**Escherichia coli Glucose-1-phosphate thymidylyltransferase 2 (rffH)**

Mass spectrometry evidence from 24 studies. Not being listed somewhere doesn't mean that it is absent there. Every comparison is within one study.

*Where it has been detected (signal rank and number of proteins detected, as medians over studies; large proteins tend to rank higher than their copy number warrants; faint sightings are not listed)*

- cultured cells (Escherichia coli with Escherichia virus T7) — no. 1200 of 2700 (1 study)
- cultured cells — no. 1200 of 2200 (21 studies, middle half 1000 to 1400)
- biofilm — no. 1300 of 2400 (1 study)
- cultured cells (Escherichia coli with Escherichia phage hildybeyeler) — no. 1600 of 2400 (1 study)